# Sus scrofa PUM2 (pumilio RNA-binding family member 2)

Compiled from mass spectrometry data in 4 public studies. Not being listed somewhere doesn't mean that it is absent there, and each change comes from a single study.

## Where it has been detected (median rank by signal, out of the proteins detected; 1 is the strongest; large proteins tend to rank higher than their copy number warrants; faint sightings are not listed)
• granulosa cells — #2400 of 4300 (1 study)
• right atrium — #2900 of 5200 (1 study)
• pancreatic ductal organoids — #3800 of 8300 (1 study)
• left atrium — #3200 of 5200 (1 study)
• right ventricle — #3300 of 5000 (1 study)
• lung — #3600 of 6100 (1 study)